== Trehalose 6-phosphate synthase/phosphatase complex subunit (TPS3) in Candida albicans ==

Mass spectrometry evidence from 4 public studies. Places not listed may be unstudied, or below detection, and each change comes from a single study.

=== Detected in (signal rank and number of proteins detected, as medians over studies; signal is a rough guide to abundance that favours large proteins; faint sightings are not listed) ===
• cultured cells	#780 of 3600 (3 studies, 760 to 1400)
• bone marrow-derived macrophages (Mus musculus with Candida albicans)	#4300 of 9300 (1 study)

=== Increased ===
• gid5 deletion vs wild type — Candida albicans cells — 1.5x (n=3)